Title: Dmel\CG18563 LP21446p, Drosophila melanogaster

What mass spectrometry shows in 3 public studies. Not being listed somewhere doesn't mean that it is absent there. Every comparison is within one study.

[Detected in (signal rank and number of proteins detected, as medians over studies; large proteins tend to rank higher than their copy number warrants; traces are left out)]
* prepupa [no. 1700 of 6900 (1 study)]

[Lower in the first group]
* fat body of third instar Drosophila melanogaster larvae | POLγ exonuclease-deficient mtDNA mutator vs tamas wild-type control | 15x (n=4)
* whole third instar Drosophila melanogaster larvae | POLγ exonuclease-deficient mtDNA mutator vs tamas wild-type control | quantified only in tamas control (n=4)
* Drosophila melanogaster prepupae | Lsp2 knockdown vs control | 1.9x (n=6)

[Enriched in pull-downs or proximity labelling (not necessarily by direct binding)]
* NeutrAvidin pull-downs of biotinylated proteins from fat body of Drosophila melanogaster larvae 6 h after wing imaginal disc ablation | Golgi Mgat2-TurboID vs cytosolic V5-TurboID labeling | 6.2x (n=3)
* NeutrAvidin pull-downs of biotinylated proteins from fat body of Drosophila melanogaster larvae 6 h after wing imaginal disc ablation | ER BirA*G3-ER vs cytosolic V5-TurboID labeling | 11x (n=3)
* NeutrAvidin pull-downs of biotinylated proteins from fat body of Drosophila melanogaster larvae 0 h after wing imaginal disc ablation | Golgi Mgat2-TurboID vs cytosolic V5-TurboID labeling | 23x (n=3)
* NeutrAvidin pull-downs of biotinylated proteins from fat body of Drosophila melanogaster larvae 0 h after wing imaginal disc ablation | ER BirA*G3-ER vs cytosolic V5-TurboID labeling | 53x (n=3); this study has 2 more such comparisons
* biotinylated proteins pulled down from larval hemolymph of Drosophila melanogaster expressing a biotin ligase in the fat body | Golgi Mgat2-TurboID vs lacZ control without TurboID | quantified only in Golgi Mgat2-TurboID (n=3)
* biotinylated proteins pulled down from larval hemolymph of Drosophila melanogaster expressing a biotin ligase in the fat body | Golgi Mgat2-TurboID vs cytosolic V5-TurboID | quantified only in Golgi Mgat2-TurboID (n=3)
* biotinylated proteins pulled down from larval hemolymph of Drosophila melanogaster expressing a biotin ligase in the fat body | ER BirA*G3-ER vs lacZ control without TurboID | quantified only in ER BirA*G3 (n=3)